**A0A3Q7HQL1 (Nudix hydrolase domain-containing protein) in Solanum lycopersicum**

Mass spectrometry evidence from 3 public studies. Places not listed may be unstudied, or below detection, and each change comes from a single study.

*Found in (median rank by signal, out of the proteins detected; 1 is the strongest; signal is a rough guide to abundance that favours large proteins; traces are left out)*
- stamen — no. 790 of 2100 (1 study)
- leaf — no. 800 of 2100 (1 study)

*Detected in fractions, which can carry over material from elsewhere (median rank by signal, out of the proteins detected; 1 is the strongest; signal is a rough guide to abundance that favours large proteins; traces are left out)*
- phloem exudate — no. 320 of 1900 (1 study)